# Cpsf3 – Cleavage and polyadenylation specific factor 3 in Rattus norvegicus

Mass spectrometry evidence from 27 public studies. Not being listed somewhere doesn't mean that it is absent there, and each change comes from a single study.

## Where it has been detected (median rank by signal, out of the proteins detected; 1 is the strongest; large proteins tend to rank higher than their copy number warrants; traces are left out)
cultured neuronal cells; rank 700 of 6300 (1 study)
heart primordium; rank 860 of 7200 (1 study)
primitive heart tube; rank 1300 of 7100 (1 study)
INS-1E cells; rank 2200 of 10000 (1 study)
R28 cells; rank 1500 of 4200 (1 study)
spinal cord; rank 2200 of 7100 (1 study)
testis; rank 2100 of 5600 (1 study)
spermatids; rank 2100 of 4200 (1 study)
ovary; rank 1600 of 2400 (1 study)
spermatocytes; rank 2200 of 4300 (1 study)
NR8383 cells; rank 2700 of 6000 (1 study)
RCS cells; rank 2000 of 3400 (1 study)
thymus; rank 2200 of 3800 (1 study)
atrial cardiomyocytes; rank 2500 of 4400 (1 study)
lung; rank 3300 of 7600 (2 studies, 3000 to 3500)
Sertoli cells; rank 2500 of 4400 (1 study)
neurointermediate lobe of pituitary; rank 3300 of 7400 (2 studies, 3000 to 3500)
liver; rank 2800 of 5300 (2 studies, 2200 to 3400)
INS-1 cells; rank 2800 of 5000 (1 study)
astrocytes; rank 2500 of 3700 (1 study)
hippocampus; rank 3400 of 6800 (2 studies, 1600 to 5300)
kidney; rank 3600 of 7300 (3 studies, 3000 to 5100)
frontal cortex; rank 3700 of 6700 (1 study)
bone marrow mesenchymal stromal cells; rank 3900 of 7300 (1 study)
heart; rank 3800 of 6700 (1 study)
glomerulus; rank 3900 of 6200 (1 study)
kidney tubules; rank 3800 of 5900 (1 study)

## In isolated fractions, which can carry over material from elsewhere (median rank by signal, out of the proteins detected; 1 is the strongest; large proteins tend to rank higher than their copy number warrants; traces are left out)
INS-1E cells, nucleus; rank 640 of 9300 (1 study)
INS-1E cells, membranes; rank 2100 of 9300 (1 study)

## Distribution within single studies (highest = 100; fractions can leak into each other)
fractions of INS-1E cells: nucleus 100, membranes 13, whole 13, cytoplasm 5

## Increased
3 days of differentiation vs undifferentiated myoblasts — membrane-enriched fraction of rat L6 myoblast cell line differentiated into myotubes — 1.5x (n=3)
7-day myotubes vs undifferentiated myoblasts — membrane-enriched fraction of rat L6 myoblast cell line differentiated into myotubes — 1.4x (n=3)

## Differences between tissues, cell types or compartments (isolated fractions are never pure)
cytoplasm vs total lysate — Rattus norvegicus INS-1E cells — 2.9x lower (n=3)
nucleus vs total lysate — Rattus norvegicus INS-1E cells — 7.1x higher (n=3)
testis vs kidney — Rattus norvegicus — 1.9x higher (n=4)